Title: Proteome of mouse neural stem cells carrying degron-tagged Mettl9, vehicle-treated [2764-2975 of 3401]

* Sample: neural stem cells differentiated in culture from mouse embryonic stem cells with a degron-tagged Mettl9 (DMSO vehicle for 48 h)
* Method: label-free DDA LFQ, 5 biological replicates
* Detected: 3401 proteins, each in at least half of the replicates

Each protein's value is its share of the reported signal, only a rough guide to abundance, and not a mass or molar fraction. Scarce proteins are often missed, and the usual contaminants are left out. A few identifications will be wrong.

2764. Vwa5a – von Willebrand factor A domain-containing protein 5A | 23 ppm
2765. Mtarc2 – Mitochondrial amidoxime reducing component 2 | 23 ppm
2766. Clip2 – CAP-Gly domain-containing linker protein 2 | 23 ppm
2767. Sirt2 – NAD-dependent protein deacetylase sirtuin-2 | 23 ppm
2768. Coprs – Coordinator of PRMT5 and differentiation stimulator | 23 ppm
2769. Mrpl22 – Large ribosomal subunit protein uL22m | 23 ppm
2770. Aurkb – Aurora kinase B | 23 ppm
2771. Flot2 – Flotillin-2 | 23 ppm
2772. Dhodh – Dihydroorotate dehydrogenase (quinone), mitochondrial | 23 ppm
2773. Rtf2 – Replication termination factor 2 | 23 ppm
2774. Ldb1 – LIM domain-binding protein 1 | 22 ppm, seen in 4 of 5
2775. Rpusd2 – Pseudouridylate synthase RPUSD2 | 22 ppm
2776. Tarbp2 – RISC-loading complex subunit TARBP2 | 22 ppm
2777. Mpi – Mannose-6-phosphate isomerase | 22 ppm
2778. Ubr5 – E3 ubiquitin-protein ligase UBR5 | 22 ppm
2779. Ndufs5 – NADH dehydrogenase [ubiquinone] iron-sulfur protein 5 | 22 ppm
2780. Ppm1f – Protein phosphatase 1F | 22 ppm
2781. Nelfe – Negative elongation factor E | 22 ppm
2782. Mprip – Myosin phosphatase Rho-interacting protein | 22 ppm
2783. Pecr – Peroxisomal trans-2-enoyl-CoA reductase | 22 ppm
2784. Mrpl24 – Large ribosomal subunit protein uL24m | 22 ppm
2785. Dlgap5 – Disks large-associated protein 5 | 22 ppm
2786. Plod3 – Multifunctional procollagen lysine hydroxylase and glycosyltransferase LH3 | 22 ppm
2787. Rbbp9 – Serine hydrolase RBBP9 | 22 ppm
2788. Gnaq – Guanine nucleotide-binding protein G(q) subunit alpha | 22 ppm
2789. Utrn – Utrophin | 22 ppm
2790. Wdr37 – WD repeat-containing protein 37 | 22 ppm
2791. Vti1b – Vesicle transport through interaction with t-SNAREs homolog 1B | 22 ppm
2792. Dnajc13 – DnaJ heat shock protein family (Hsp40) member C13 | 22 ppm
2793. Scyl2 – SCY1-like protein 2 | 22 ppm
2794. Btaf1 – B-TFIID TATA-box binding protein associated factor 1 | 22 ppm
2795. Drosha – Ribonuclease 3 | 22 ppm
2796. Lamc1 – Laminin subunit gamma-1 | 22 ppm
2797. Abr/Bcr – Active breakpoint cluster region-related protein | 22 ppm
2798. Wdr11 – WD repeat-containing protein 11 | 22 ppm
2799. Cnp – 2',3'-cyclic-nucleotide 3'-phosphodiesterase | 22 ppm
2800. Soat1 – Sterol O-acyltransferase 1 | 22 ppm
2801. Polr2d – DNA-directed RNA polymerase II subunit RPB4 | 22 ppm
2802. Dnajc19 – Mitochondrial import inner membrane translocase subunit TIM14 | 22 ppm
2803. Xpot – Exportin-T | 22 ppm
2804. Cdc40 – Pre-mRNA-processing factor 17 | 22 ppm
2805. Pard6b/Pard6g – Partitioning defective 6 homolog beta | 22 ppm, seen in 4 of 5
2806. Araf – Serine/threonine-protein kinase A-Raf | 22 ppm
2807. Phf10 – PHD finger protein 10 | 22 ppm
2808. Mrps2 – Small ribosomal subunit protein uS2m | 22 ppm
2809. Mrpl13 – Large ribosomal subunit protein uL13m | 22 ppm
2810. Nrbp1 – Nuclear receptor-binding protein | 22 ppm
2811. Rabep1 – Rab GTPase-binding effector protein 1 | 22 ppm
2812. Tmtc3 – Protein O-mannosyl-transferase TMTC3 | 22 ppm
2813. Pdcd2 – Programmed cell death protein 2 | 22 ppm
2814. Rras2/Rras – Ras-related protein R-Ras2 | 22 ppm
2815. Lmna – Prelamin-A/C | 22 ppm
2816. Rbm7 – RNA-binding protein 7 | 22 ppm
2817. Wapl – Wings apart-like protein homolog | 22 ppm
2818. Mrpl3 – Large ribosomal subunit protein uL3m | 22 ppm
2819. Cfap20 – Cilia- and flagella-associated protein 20 | 22 ppm
2820. Slc25a22 – Mitochondrial glutamate carrier 1 | 22 ppm
2821. Pno1 – RNA-binding protein PNO1 | 22 ppm, seen in 4 of 5
2822. Exog – Nuclease EXOG, mitochondrial | 22 ppm
2823. Ddx10 – Probable ATP-dependent RNA helicase DDX10 | 22 ppm
2824. Nfya – Nuclear transcription factor Y subunit alpha | 22 ppm, seen in 4 of 5
2825. Slx9 – Ribosome biogenesis protein SLX9 homolog | 21 ppm
2826. Ehd4 – EH domain-containing protein 4 | 21 ppm
2827. Golga5 – Golgin subfamily A member 5 | 21 ppm
2828. Mtor – Serine/threonine-protein kinase mTOR | 21 ppm
2829. Fbxo21 – F-box only protein 21 | 21 ppm, seen in 4 of 5
2830. Uhrf2 – E3 ubiquitin-protein ligase UHRF2 | 21 ppm
2831. Mapk7 – Mitogen-activated protein kinase 7 | 21 ppm
2832. Ptpn2 – Tyrosine-protein phosphatase non-receptor type 2 | 21 ppm
2833. Taf6 – Transcription initiation factor TFIID subunit 6 | 21 ppm
2834. Hibch – 3-hydroxyisobutyryl-CoA hydrolase, mitochondrial | 21 ppm
2835. Acy1 – Aminoacylase-1 | 21 ppm
2836. Dag1 – Dystroglycan 1 | 21 ppm
2837. Cmss1 – Protein CMSS1 | 21 ppm
2838. Fto – Alpha-ketoglutarate-dependent dioxygenase FTO | 21 ppm
2839. Exosc5 – Exosome complex component RRP46 | 21 ppm
2840. Safb2 – Scaffold attachment factor B2 | 21 ppm
2841. Toe1 – Target of EGR1 protein 1 | 21 ppm
2842. Rab9a – Ras-related protein Rab-9A | 21 ppm
2843. Mettl26 – Methyltransferase-like 26 | 21 ppm
2844. Naa35 – N-alpha-acetyltransferase 35, NatC auxiliary subunit | 21 ppm
2845. Ero1a – ERO1-like protein alpha | 21 ppm
2846. Mapk8 – Mitogen-activated protein kinase 8 | 21 ppm
2847. Brd2 – Bromodomain-containing protein 2 | 21 ppm
2848. Exosc8 – Exosome complex component RRP43 | 21 ppm
2849. Ndufb11 – NADH dehydrogenase [ubiquinone] 1 beta subcomplex subunit 11, mitochondrial | 21 ppm
2850. Ppil3 – Peptidyl-prolyl cis-trans isomerase-like 3 | 21 ppm
2851. Med17 – Mediator of RNA polymerase II transcription subunit 17 | 21 ppm
2852. Sri – Sorcin | 21 ppm
2853. Nadk2 – NAD kinase 2, mitochondrial | 21 ppm
2854. Bcar1 – Breast cancer anti-estrogen resistance protein 1 | 21 ppm
2855. Nln – Neurolysin, mitochondrial | 21 ppm
2856. Xpo4 – Exportin-4 | 21 ppm
2857. Bod1l – Biorientation of chromosomes in cell division protein 1-like 1 | 21 ppm
2858. Bud23 – 18S rRNA (guanine-N(7))-methyltransferase | 21 ppm, seen in 4 of 5
2859. Ufl1 – E3 UFM1-protein ligase 1 | 21 ppm
2860. Cep43 – Centrosomal protein 43 | 21 ppm, seen in 4 of 5
2861. Rbm19 – Probable RNA-binding protein 19 | 21 ppm
2862. Tgs1 – Trimethylguanosine synthase | 21 ppm
2863. Ap3m1 – AP-3 complex subunit mu-1 | 21 ppm, seen in 4 of 5
2864. Zc3hav1l – Zinc finger CCCH-type antiviral protein 1-like | 21 ppm
2865. Eif4enif1 – Eukaryotic translation initiation factor 4E transporter | 21 ppm
2866. Eml1 – Echinoderm microtubule-associated protein-like 1 | 21 ppm
2867. Serpinb6 – Serpin B6 | 20 ppm, seen in 4 of 5
2868. Tdh – L-threonine 3-dehydrogenase, mitochondrial | 20 ppm, seen in 4 of 5
2869. Cdc20 – Cell division cycle protein 20 homolog | 20 ppm, seen in 4 of 5
2870. Golga2 – Golgin subfamily A member 2 | 20 ppm
2871. Myo9b – Unconventional myosin-IXb | 20 ppm
2872. Mrpl41 – Large ribosomal subunit protein mL41 | 20 ppm
2873. Supv3l1 – ATP-dependent RNA helicase SUPV3L1, mitochondrial | 20 ppm
2874. Tbc1d9b – TBC1 domain family member 9B | 20 ppm, seen in 3 of 5
2875. Pigs – GPI-anchor transamidase component PIGS | 20 ppm
2876. Gprasp1 – G-protein coupled receptor-associated sorting protein 1 | 20 ppm
2877. Polr1d – DNA-directed RNA polymerases I and III subunit RPAC2 | 20 ppm
2878. Paip2b – Polyadenylate-binding protein-interacting protein 2B | 20 ppm, seen in 4 of 5
2879. Terf1 – Telomeric repeat-binding factor 1 | 20 ppm
2880. Cwc25 – Pre-mRNA-splicing factor CWC25 homolog | 20 ppm
2881. Parva – Alpha-parvin | 20 ppm
2882. Ep300 – Histone acetyltransferase p300 | 20 ppm, seen in 4 of 5
2883. Nedd1 – Protein NEDD1 | 20 ppm
2884. Arf6 – ADP-ribosylation factor 6 | 20 ppm
2885. Acsf2 – Medium-chain acyl-CoA ligase ACSF2, mitochondrial | 20 ppm
2886. Col3a1 – Collagen alpha-1(III) chain | 20 ppm
2887. Blzf1 – Golgin-45 | 20 ppm
2888. Mical1 – [F-actin]-monooxygenase MICAL1 | 20 ppm
2889. Apoo – MICOS complex subunit Mic26 | 20 ppm, seen in 4 of 5
2890. Setd3 – Actin-histidine N-methyltransferase | 20 ppm
2891. Mrpl11 – Large ribosomal subunit protein uL11m | 20 ppm
2892. Aldoc – Fructose-bisphosphate aldolase C | 20 ppm
2893. Gga2 – ADP-ribosylation factor-binding protein GGA2 | 20 ppm
2894. Gstz1 – Maleylacetoacetate isomerase | 20 ppm
2895. Mrps33 – Small ribosomal subunit protein mS33 | 20 ppm
2896. Fam169a – Soluble lamin-associated protein of 75 kDa | 20 ppm
2897. Rfk – Riboflavin kinase | 20 ppm
2898. Mrpl23 – Large ribosomal subunit protein uL23m | 20 ppm
2899. Ubxn4 – UBX domain-containing protein 4 | 20 ppm
2900. Washc4 – WASH complex subunit 4 | 20 ppm
2901. Wbp2 – WW domain-binding protein 2 | 20 ppm, seen in 4 of 5
2902. Clip1 – CAP-Gly domain-containing linker protein 1 | 20 ppm
2903. Ccdc22 – Coiled-coil domain-containing protein 22 | 20 ppm
2904. Myo18a – Unconventional myosin-XVIIIa | 20 ppm
2905. Virma – Protein virilizer homolog | 20 ppm
2906. Fam107b – Protein FAM107B | 20 ppm
2907. Wls – Protein wntless homolog | 20 ppm
2908. Mrpl4 – Large ribosomal subunit protein uL4m | 20 ppm
2909. Med20 – Mediator of RNA polymerase II transcription subunit 20 | 20 ppm
2910. Dars2 – Aspartate--tRNA ligase, mitochondrial | 20 ppm
2911. Npc1 – NPC intracellular cholesterol transporter 1 | 20 ppm
2912. Cul7 – Cullin-7 | 20 ppm
2913. Nepro – Nucleolus and neural progenitor protein | 20 ppm
2914. Noc3l – Nucleolar complex protein 3 homolog | 20 ppm
2915. Vma22 – Vacuolar ATPase assembly protein VMA22 | 20 ppm
2916. Stx8 – Syntaxin-8 | 20 ppm
2917. Cul4a – Cullin-4A | 20 ppm
2918. Acox1 – Peroxisomal acyl-coenzyme A oxidase 1 | 20 ppm
2919. Abraxas2 – BRISC complex subunit Abraxas 2 | 20 ppm
2920. Rnf113a2 – Ring finger protein 113A2 | 19 ppm
2921. Kif22 – Kinesin-like protein KIF22 | 19 ppm
2922. Anapc4 – Anaphase-promoting complex subunit 4 | 19 ppm
2923. Ints1 – Integrator complex subunit 1 | 19 ppm
2924. Marf1 – Meiosis regulator and mRNA stability factor 1 | 19 ppm
2925. Tubgcp3 – Gamma-tubulin complex component 3 | 19 ppm
2926. Tmem214 – Transmembrane protein 214 | 19 ppm
2927. Urb1 – Nucleolar pre-ribosomal-associated protein 1 | 19 ppm
2928. Tmem209 – Transmembrane protein 209 | 19 ppm
2929. Capn2 – Calpain-2 catalytic subunit | 19 ppm
2930. Snap29 – Synaptosomal-associated protein 29 | 19 ppm
2931. Ascc2 – Activating signal cointegrator 1 complex subunit 2 | 19 ppm
2932. Zmynd8 – Zinc finger, MYND-type containing 8 | 19 ppm
2933. Plekha7 – Pleckstrin homology domain-containing family A member 7 | 19 ppm, seen in 4 of 5
2934. Sin3b – Paired amphipathic helix protein Sin3b | 19 ppm
2935. Dnmt3a – DNA (cytosine-5)-methyltransferase 3A | 19 ppm
2936. Rab21 – Ras-related protein Rab-21 | 19 ppm
2937. Gba1 – Lysosomal acid glucosylceramidase | 19 ppm, seen in 4 of 5
2938. P4ha2 – Prolyl 4-hydroxylase subunit alpha-2 | 19 ppm
2939. Cnpy3 – Protein canopy homolog 3 | 19 ppm
2940. Rbbp6 – E3 ubiquitin-protein ligase RBBP6 | 19 ppm
2941. Rps19bp1 – Active regulator of SIRT1 | 19 ppm
2942. Agk – Acylglycerol kinase, mitochondrial | 19 ppm
2943. Ndufaf2 – NADH dehydrogenase [ubiquinone] 1 alpha subcomplex assembly factor 2 | 19 ppm
2944. Rabgap1 – Rab GTPase-activating protein 1 | 19 ppm
2945. Brd8 – Bromodomain-containing protein 8 | 19 ppm
2946. Mfn1 – Mitofusin-1 | 19 ppm
2947. Ppie – Peptidyl-prolyl cis-trans isomerase E | 19 ppm
2948. Gpatch8 – G patch domain-containing protein 8 | 19 ppm
2949. Q3TQI7 – Splicing factor C9orf78 homolog | 19 ppm
2950. Psmg2 – Proteasome assembly chaperone 2 | 19 ppm
2951. Acp6 – Lysophosphatidic acid phosphatase type 6 | 19 ppm
2952. Rexo4 – RNA exonuclease 4 | 19 ppm
2953. Cbl – E3 ubiquitin-protein ligase CBL | 19 ppm
2954. Lztfl1 – Leucine zipper transcription factor-like protein 1 | 19 ppm
2955. Gpatch4 – G patch domain-containing protein 4 | 19 ppm
2956. Mrpl18 – Large ribosomal subunit protein uL18m | 19 ppm, seen in 3 of 5
2957. Hirip3 – HIRA-interacting protein 3 | 19 ppm
2958. Mtcl3 – Microtubule cross-linking factor 3 | 19 ppm
2959. IntS13 – Integrator complex subunit 13 | 19 ppm
2960. Nipsnap3b – Protein NipSnap homolog 3B | 19 ppm
2961. Ada – Adenosine deaminase | 19 ppm, seen in 4 of 5
2962. Scd1 – Acyl-CoA desaturase 1 | 19 ppm
2963. Nelfcd – Negative elongation factor D | 19 ppm
2964. Fcsk – L-fucose kinase | 19 ppm
2965. Elmo2 – Engulfment and cell motility protein 2 | 19 ppm
2966. Smpd2 – Sphingomyelin phosphodiesterase 2 | 18 ppm
2967. Txnl4a – Thioredoxin-like protein 4A | 18 ppm
2968. Bub1b – Mitotic checkpoint serine/threonine-protein kinase BUB1 beta | 18 ppm
2969. Kctd12/Kctd16 – BTB/POZ domain-containing protein KCTD12 | 18 ppm
2970. Slc27a4 – Long-chain fatty acid transport protein 4 | 18 ppm
2971. Itga6 – Integrin alpha-6 | 18 ppm
2972. Aff4 – AF4/FMR2 family member 4 | 18 ppm
2973. Dhx8 – ATP-dependent RNA helicase DHX8 | 18 ppm
2974. Fam234a – Protein FAM234A | 18 ppm
2975. Uri1 – Unconventional prefoldin RPB5 interactor | 18 ppm